**Schizosaccharomyces pombe gtr1 (GTP-binding protein gtr1)**

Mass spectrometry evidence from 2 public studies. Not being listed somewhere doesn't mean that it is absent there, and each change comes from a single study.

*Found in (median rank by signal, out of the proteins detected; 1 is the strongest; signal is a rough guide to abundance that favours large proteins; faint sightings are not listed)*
cultured cells: no. 1800 of 3600 (1 study)

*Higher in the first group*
phosphate-free medium for 12 h vs before starvation — Schizosaccharomyces pombe whole-cell lysates — 1.3×
phosphate-free medium for 24 h vs before starvation — Schizosaccharomyces pombe whole-cell lysates — 1.6×